== Gallus gallus PES1 Pescadillo homolog ==

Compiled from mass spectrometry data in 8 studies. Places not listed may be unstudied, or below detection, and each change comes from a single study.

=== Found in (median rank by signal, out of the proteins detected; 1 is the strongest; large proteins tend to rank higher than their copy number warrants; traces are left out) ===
- DT40 cells	rank 720 of 5100 (2 studies, 570 to 870)
- chondrogenic micromass culture	rank 1100 of 5900 (1 study)
- embryonic fibroblasts	rank 1100 of 2300 (1 study)
- bursa of Fabricius (Gallus gallus with Reticuloendotheliosis virus)	rank 1800 of 5600 (1 study)
- midbrain	rank 2100 of 5800 (1 study)
- liver	rank 3200 of 5300 (1 study)

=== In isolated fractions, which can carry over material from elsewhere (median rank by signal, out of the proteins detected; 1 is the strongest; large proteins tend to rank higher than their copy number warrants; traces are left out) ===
- DT40 cells, chromatin	rank 320 of 4200 (1 study)

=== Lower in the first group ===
- day 15 vs day 1 of chondrogenic culture [chondrogenic micromass cultures from chicken embryonic limb bud chondroprogenitor cells]: 2.1-fold (n=3)
- day 6 vs day 1 of chondrogenic culture [chondrogenic micromass cultures from chicken embryonic limb bud chondroprogenitor cells]: 2.2-fold (n=3)

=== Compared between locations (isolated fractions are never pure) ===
- migrasomes (collagen) vs cell body [Gallus gallus embryo cells]: 1.6-fold lower (n=3)
- migrasomes (trypsin) vs cell body [Gallus gallus embryo cells]: 1.5-fold lower (n=2)